Homo sapiens NCOR2 – Nuclear receptor corepressor 2 (entries 1 to 249 of 747)

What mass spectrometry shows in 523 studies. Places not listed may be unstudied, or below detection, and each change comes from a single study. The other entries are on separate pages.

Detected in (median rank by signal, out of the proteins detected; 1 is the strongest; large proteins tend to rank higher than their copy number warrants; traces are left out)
D283 Med cells  rank 150 of 9600 (1 study)
PEO1 cells  rank 120 of 6300 (1 study)
OV81.2 cells  rank 230 of 7200 (1 study)
OV231 cells  rank 250 of 7200 (1 study)
bone marrow mesenchymal progenitor cells  rank 210 of 3500 (1 study)
iPSC-derived retinal pigment epithelium  rank 420 of 7600 (1 study)
RC-K8 cells  rank 590 of 7800 (1 study)
fibroblasts (Homo sapiens with Murine respirovirus)  rank 620 of 7300 (1 study)
giant cell tumor of bone cells  rank 720 of 7000 (1 study)
BT-20 cells  rank 790 of 8100 (1 study)
A549-hACE2 cells  rank 740 of 6700 (1 study)
A549-hACE2 cells (Homo sapiens with Severe acute respiratory syndrome coronavirus 2)  rank 740 of 6700 (1 study)
A-498 cells  rank 840 of 7400 (1 study)
SU.86.86 cells  rank 870 of 7900 (1 study)
MD55A3 cells  rank 930 of 7700 (1 study)
NCI-H929 cells  rank 1000 of 8500 (1 study)
JJN-3 cells  rank 1000 of 8400 (1 study)
1BR3-hTERT cells  rank 1000 of 7400 (1 study)
SK-MEL-28 cells  rank 1300 of 11000 (1 study)
NCI-H1568 cells  rank 1100 of 7200 (1 study)
MCF7 and T47D cells  rank 1100 of 7400 (1 study)
LM3 cells  rank 980 of 5300 (1 study)
osteosarcoma cells  rank 1100 of 7100 (1 study)
SNU-C5 cells (Homo sapiens with Escherichia coli)  rank 1300 of 9100 (1 study)
A549 cells (Homo sapiens with Human adenovirus C serotype 5)  rank 1000 of 5600 (1 study)
mesangial cells  rank 1200 of 6800 (1 study)
SNU-C5 cells  rank 1300 of 8000 (1 study)
brain endothelial cells  rank 1400 of 8500 (1 study)
soleus muscle  rank 1100 of 5800 (1 study)
renal proximal tubular epithelial cells  rank 1300 of 7500 (1 study)
bone marrow mesenchymal stem cells  rank 1200 of 7100 (1 study)
renal proximal tubular epithelial cells (Homo sapiens with BK polyomavirus)  rank 1300 of 7500 (1 study)
MEL202 R625G-DEG cells  rank 1300 of 7900 (1 study)
1321N1 cells  rank 1600 of 11000 (1 study)
aortic endothelial cells  rank 1400 of 8600 (1 study)
SW1990 cells  rank 1300 of 7000 (1 study)
tumor  rank 1200 of 6200 (1 study)
MOLT-4 cells  rank 1200 of 5600 (2 studies, 750 to 1600)
DAOY cells  rank 1300 of 5900 (2 studies, 1100 to 1400)
lung endothelial cells  rank 1500 of 8500 (1 study)
HFFF2 cells  rank 1400 of 6700 (1 study)
iPSC-derived microglia  rank 1400 of 6500 (1 study)
A549 cells (Homo sapiens with Simian adenovirus Y25 with Severe acute respiratory syndrome coronavirus 2)  rank 1400 of 6400 (1 study)
kidney endothelial cells  rank 1600 of 8500 (1 study)
TIG-3 cells  rank 1400 of 6700 (1 study)
HK-2 cells (Homo sapiens with Severe acute respiratory syndrome coronavirus 2)  rank 1200 of 4300 (1 study)
pancreatic cancer cell lines  rank 1100 of 3500 (1 study)
Merkel cell carcinoma xenograft tumor (Homo sapiens with Mus musculus)  rank 1900 of 11000 (1 study)
H4 cells  rank 1300 of 5100 (1 study)
cultured breast cell line  rank 1500 of 6900 (1 study)
HCCLM3 cells  rank 1400 of 5800 (1 study)
pancreatic neuroendocrine neoplasm  rank 1600 of 7000 (1 study)
HFFF-TERT fibroblasts (Homo sapiens with Human betaherpesvirus 5)  rank 1600 of 7000 (2 studies, 1000 to 2200)
NALM-6 cells  rank 1700 of 8100 (1 study)
myotubes  rank 1400 of 4800 (1 study)
urothelial cells (Homo sapiens with BK polyomavirus)  rank 1700 of 7500 (1 study)
HPAC cells  rank 1600 of 6100 (1 study)
OCI-Ly1 cells  rank 1800 of 7900 (1 study)
urothelial cells  rank 1800 of 7500 (1 study)
osteoblasts  rank 1700 of 7100 (1 study)
SNU-423 cells  rank 1700 of 6600 (1 study)
A549 cells (Homo sapiens with Influenza B virus)  rank 1500 of 5300 (1 study)
EBC-1 cells  rank 1800 of 7100 (1 study)
Caco-2 cells  rank 1800 of 7100 (2 studies, 880 to 2700)
KBM-7 cells  rank 1800 of 7500 (1 study)
HT-1080 cells  rank 1900 of 8200 (3 studies, 1200 to 2200)
LS180 cells  rank 2200 of 11000 (1 study)
kidney tubular epithelial cells  rank 2100 of 9200 (1 study)
RCC4 cells  rank 1700 of 6300 (1 study)
liver endothelial cells  rank 2000 of 8400 (1 study)
HFFF-TERT fibroblasts (Homo sapiens with Vaccinia virus)  rank 1800 of 6900 (2 studies, 680 to 3000)
fibroblasts  rank 1900 of 7300 (3 studies, 620 to 3400)
glioblastoma cells  rank 2100 of 8700 (2 studies, 1600 to 2500)
KYSE-270 cells  rank 2000 of 8300 (1 study)
HFFF-TERT fibroblasts  rank 1800 of 6900 (2 studies, 730 to 2900)
cardiac endothelial cells  rank 2100 of 8400 (1 study)
OVCAR-3 cells  rank 2100 of 8700 (2 studies, 57 to 4200)
ovarian clear cell carcinoma cells  rank 1800 of 6100 (1 study)
ARPE-19 cells  rank 1800 of 6600 (2 studies, 1300 to 2400)
K029A cells  rank 1900 of 6600 (1 study)
mesenchymal stem cells  rank 1900 of 6900 (2 studies, 1500 to 2300)
A549-ACE2 cells (Homo sapiens with Severe acute respiratory syndrome coronavirus 2)  rank 1800 of 6000 (2 studies, 660 to 2900)
BJ-5ta cells  rank 1900 of 6400 (1 study)
SUM159PT cells  rank 1800 of 6000 (4 studies, 1100 to 3100)
U2OS cells  rank 1900 of 6700 (12 studies, middle half 1500 to 2500)
CD34+ hematopoietic stem/progenitor cells  rank 2000 of 7000 (1 study)
blood outgrowth endothelial cells  rank 2200 of 8300 (1 study)
WM239A cells  rank 2000 of 7200 (1 study)
HLE-B3 cells  rank 1600 of 4600 (1 study)
A549 cells (Homo sapiens with Influenza A virus)  rank 2000 of 7100 (4 studies, 1100 to 4000)
A549-ACE2 cells  rank 1900 of 6000 (2 studies, 630 to 3100)
medulloblastoma tumor  rank 2200 of 8300 (1 study)
fibroblasts (Homo sapiens with Human betaherpesvirus 5)  rank 2000 of 6900 (1 study)
embryoid bodies  rank 2100 of 7200 (1 study)
HFFF2 cells (Homo sapiens with Human betaherpesvirus 5)  rank 2100 of 6800 (1 study)
luminal progenitor cells  rank 1900 of 5800 (1 study)
PC-3 cells  rank 2000 of 6400 (9 studies, middle half 1600 to 2100)
ABC-1 cells  rank 1500 of 3300 (1 study)
Panc-1 cells  rank 2100 of 6800 (4 studies, 1400 to 4000)
BT-549 cells  rank 2100 of 7000 (3 studies, 1100 to 3400)
Calu-3 cells (Homo sapiens with Severe acute respiratory syndrome coronavirus 2)  rank 2200 of 7400 (3 studies, 1300 to 4500)
MDA-MB-468 cells  rank 2000 of 6200 (4 studies, 1400 to 2400)
foreskin fibroblasts  rank 2200 of 7200 (1 study)
COR-L24 cells  rank 2400 of 8500 (1 study)
IMR-32 cells  rank 1500 of 3200 (1 study)
A549 cells  rank 2100 of 6500 (24 studies, middle half 1400 to 2900)
embryonic stem cells  rank 2400 of 8000 (4 studies, 1500 to 3200)
Ishikawa cells  rank 2200 of 6800 (1 study)
medulloblastoma  rank 2400 of 7700 (2 studies, 2200 to 2600)
hTERT RPE-1 cells  rank 2300 of 7100 (3 studies, 840 to 3600)
451Lu cells  rank 1800 of 4000 (1 study)
DKFZ-BT40 cells  rank 2100 of 5600 (1 study)
Kasumi-1 cells  rank 1900 of 4500 (1 study)
MCF-7 cells  rank 2300 of 6500 (18 studies, middle half 1700 to 3800)
SK-BR-3 cells  rank 2100 of 5700 (2 studies, 2000 to 2300)
SKOV3-IP1 cells  rank 2300 of 6300 (1 study)
KCNR cells  rank 2700 of 8700 (1 study)
H441 cells  rank 2500 of 7600 (3 studies, 1900 to 4200)
AC16 cells (Homo sapiens with Severe acute respiratory syndrome coronavirus 2)  rank 1900 of 4400 (1 study)
MDA-MB-231 cells  rank 2200 of 5900 (17 studies, middle half 1300 to 2900)
HMC3 cells  rank 2600 of 8100 (2 studies, 2400 to 2800)
KG-1a cells  rank 2300 of 6000 (1 study)
prostate tumor orthograft (Homo sapiens with Mus musculus)  rank 1600 of 3100 (1 study)
breast  rank 2200 of 5900 (1 study)
A549 cells (Homo sapiens with Severe acute respiratory syndrome coronavirus 2)  rank 2000 of 4500 (3 studies, 1600 to 2600)
skeletal muscle  rank 2100 of 5100 (1 study)
GAMG cells  rank 2500 of 7000 (2 studies, 1800 to 3200)
Ewing sarcoma cells  rank 2500 of 7300 (1 study)
liver  rank 2500 of 7000 (2 studies, 1900 to 3100)
skin-derived mast cells  rank 1900 of 4100 (1 study)
OPM-2 cells  rank 2700 of 8100 (1 study)
induced pluripotent stem cells  rank 2600 of 7700 (12 studies, middle half 2400 to 3700)
Hs 578T cells  rank 2300 of 5600 (2 studies, 790 to 3700)
ERα-CALUX cells  rank 2100 of 4700 (1 study)
pancreatic cancer cells  rank 2400 of 6300 (1 study)
TEX cells  rank 2500 of 6800 (1 study)
Hep3B2.1-7 cells  rank 2500 of 6600 (1 study)
HFFF-TERT fibroblasts (Homo sapiens with human cytomegalovirus)  rank 2400 of 5800 (1 study)
AsPC-1 cells  rank 2300 of 5300 (2 studies, 2100 to 2400)
melanoma cells  rank 2700 of 7400 (1 study)
transplanted colon organoids  rank 2200 of 4700 (1 study)
Panc 10.05 cells  rank 2300 of 5500 (1 study)
HUVEC-CS cells  rank 2400 of 5900 (1 study)
LP-1 cells  rank 2900 of 8100 (1 study)
Mast97 cells  rank 3000 of 8700 (1 study)
OE33 cells  rank 2400 of 5500 (1 study)
EA.hy926 cells  rank 2800 of 7900 (2 studies, 2100 to 3500)
lentoid bodies  rank 3000 of 8700 (1 study)
OECM-1 cells  rank 2600 of 6700 (1 study)
LM2 cells  rank 2800 of 7400 (1 study)
VCaP cells  rank 2500 of 6300 (2 studies, 1900 to 3200)
OVCAR-8 cells  rank 2600 of 6300 (2 studies, 1300 to 3800)
NB1 cells  rank 2900 of 8300 (2 studies, 1600 to 4200)
MDA-MB-231-LM2 cells  rank 2400 of 5600 (1 study)
low-grade serous ovarian carcinoma cell lines  rank 2400 of 5500 (1 study)
skin tumor  rank 2600 of 6500 (1 study)
MFM223 and MDA-MB-231 cells  rank 2700 of 6900 (1 study)
HL-60 cells  rank 2400 of 5600 (2 studies, 1900 to 3000)
skin fibroblasts  rank 2500 of 5700 (3 studies, 1500 to 3900)
22Rv1 cells  rank 2400 of 5200 (7 studies, 1400 to 3400)
H1299 cells  rank 2900 of 7500 (2 studies, 2300 to 3400)
MCF10A cells  rank 2700 of 6800 (4 studies, 1400 to 4600)
LX-2 cells  rank 2800 of 7300 (2 studies, 2500 to 3200)
gastric cancer cell lines  rank 2900 of 7500 (1 study)
MAST109 cells  rank 3100 of 8700 (1 study)
TT cells  rank 3000 of 8100 (1 study)
cancer cell lines  rank 2800 of 6900 (2 studies, 2600 to 3000)
PSN1 cells  rank 3200 of 8900 (1 study)
A375R cells  rank 2500 of 5600 (1 study)
KG-1 cells  rank 2600 of 6000 (1 study)
PNT1A cells  rank 2500 of 5300 (1 study)
SaOS-2 cells  rank 2500 of 5400 (2 studies, 2300 to 2700)
U-937 cells  rank 2600 of 5800 (5 studies, 2000 to 3700)
glioma stem cells  rank 3100 of 8500 (2 studies, 1600 to 4700)
SCC13 cells  rank 2300 of 4400 (1 study)
iPSC-derived astrocytes (Homo sapiens with JC polyomavirus)  rank 3000 of 7600 (1 study)
retinal pigment epithelium  rank 2900 of 7100 (1 study)
THP-1 macrophages (Homo sapiens with Vaccinia virus)  rank 2900 of 7200 (1 study)
lymphoma cell lines  rank 3300 of 9100 (1 study)
pancreatic tumor  rank 3200 of 8200 (2 studies, 3000 to 3300)
HaCaT cells  rank 3200 of 8400 (3 studies, 2200 to 4200)
lung  rank 3500 of 9800 (2 studies, 2500 to 4400)
colon organoids  rank 3000 of 7500 (1 study)
lung adenocarcinoma cells  rank 3000 of 7100 (2 studies, 710 to 5300)
iPSC-derived neurons  rank 3100 of 7500 (2 studies, 2700 to 3400)
Caco-2 cells (Homo sapiens with Severe acute respiratory syndrome coronavirus 2)  rank 2800 of 6100 (2 studies, 2700 to 2900)
CHME3 cells  rank 2200 of 3800 (1 study)
THP-1 macrophages  rank 2700 of 5500 (3 studies, 480 to 2800)
WPMY-1 cells  rank 2000 of 3100 (1 study)
pericytes (Homo sapiens with Severe acute respiratory syndrome coronavirus 2)  rank 2900 of 6500 (1 study)
cancer-associated fibroblasts  rank 2900 of 6400 (1 study)
PLB-985 cells  rank 2800 of 5900 (1 study)
colon goblet cells  rank 3000 of 6800 (1 study)
RPE1 cells  rank 2600 of 5100 (2 studies, 2000 to 3200)
RPTEC/TERT1 cells  rank 2300 of 4000 (1 study)
dermal fibroblasts  rank 2800 of 5800 (4 studies, 1200 to 5500)
Calu-3 cells  rank 3200 of 7400 (2 studies, 2000 to 4400)
EOL-1 cells  rank 2800 of 5900 (1 study)
prostate cancer cells  rank 3600 of 9600 (1 study)
mammary xenograft tumor (Homo sapiens with Mus musculus)  rank 3300 of 8100 (1 study)
C-28/I2 cells  rank 2300 of 3800 (1 study)
HUVEC  rank 3200 of 7500 (4 studies, 1800 to 4700)
HepG2 cells  rank 3200 of 7200 (7 studies, 1500 to 6300)
HEL92.1.7 cells  rank 2900 of 5800 (1 study)
N/TERT-1 keratinocytes  rank 3100 of 6900 (1 study)
SK-N-BE(2) cells  rank 3100 of 6800 (2 studies, 2200 to 4000)
pericytes (Homo sapiens with Human immunodeficiency virus 1 with Severe acute respiratory syndrome coronavirus 2)  rank 3000 of 6500 (1 study)
NCI-H292 cells  rank 2900 of 6000 (1 study)
Jurkat cells  rank 3300 of 7500 (9 studies, middle half 2500 to 4700)
T47D cells  rank 2900 of 5700 (4 studies, 1700 to 4100)
U-87 MG cells  rank 3400 of 7900 (2 studies, 3000 to 3800)
NT2 cells  rank 3000 of 6100 (2 studies, 1500 to 4500)
AML cells  rank 2900 of 5700 (3 studies, 2700 to 3800)
SK-MEL-147 cells  rank 3400 of 8000 (1 study)
pancreatic islets  rank 3200 of 6900 (1 study)
BeWo b30 cells  rank 2400 of 4000 (1 study)
SH-SY5Y cells  rank 3500 of 8400 (9 studies, middle half 2700 to 4400)
HFF-1 cells (Homo sapiens with Human betaherpesvirus 5)  rank 2700 of 5100 (1 study)
HT-29 cells  rank 3500 of 8300 (4 studies, 1100 to 4200)
K562 cells  rank 3200 of 6900 (11 studies, middle half 2200 to 3500)
heart left ventricle  rank 2800 of 5300 (2 studies, 1300 to 4300)
BT-474 cells  rank 3000 of 5800 (4 studies, 1900 to 4000)
SIG-M5 cells  rank 3000 of 5800 (1 study)
BLM cells  rank 3400 of 7700 (1 study)
hCMEC/D3 cells  rank 2900 of 5500 (2 studies, 720 to 5100)
A375 cells  rank 3200 of 6800 (7 studies, 2000 to 4300)
RD cells  rank 3500 of 7700 (2 studies, 2700 to 4200)
OCI-AML3 cells  rank 2800 of 5200 (2 studies, 2700 to 3000)
SNU-387 cells  rank 3100 of 6300 (2 studies, 1700 to 4500)
keratinocytes  rank 2500 of 4000 (2 studies, 2300 to 2700)
ES-2 cells  rank 2800 of 4800 (1 study)
astrocytes (Homo sapiens with Severe acute respiratory syndrome coronavirus 2)  rank 3000 of 5600 (1 study)
breast tumor  rank 2800 of 4900 (3 studies, 2500 to 3000)
trophectoderm-like cells  rank 3700 of 8600 (1 study)
OCI-AML2 cells  rank 2900 of 5200 (2 studies, 2600 to 3200)
U251 cells  rank 3300 of 6600 (2 studies, 3200 to 3400)
ACHN cells  rank 2400 of 3400 (1 study)
pericytes  rank 3300 of 6500 (1 study)
ME-1 cells  rank 3100 of 5800 (1 study)
astrocytes  rank 3000 of 5600 (1 study)
RS4;11 cells  rank 3100 of 5800 (1 study)
T cells  rank 2600 of 4000 (1 study)
valve interstitial cells  rank 3600 of 7600 (1 study)
LNCaP cells  rank 3300 of 6600 (3 studies, 2700 to 4000)
fibroblasts (Homo sapiens with human cytomegalovirus)  rank 3300 of 6600 (1 study)
astrocytes (Homo sapiens with Human immunodeficiency virus 1 with Severe acute respiratory syndrome coronavirus 2)  rank 3100 of 5600 (1 study)
U1 cells (Homo sapiens with Human immunodeficiency virus 1)  rank 3300 of 6400 (1 study)
HaCaT cells (Homo sapiens with Human alphaherpesvirus 1)  rank 3100 of 5800 (1 study)
iPSC-derived cardiomyocytes  rank 3900 of 8800 (2 studies, 3200 to 4600)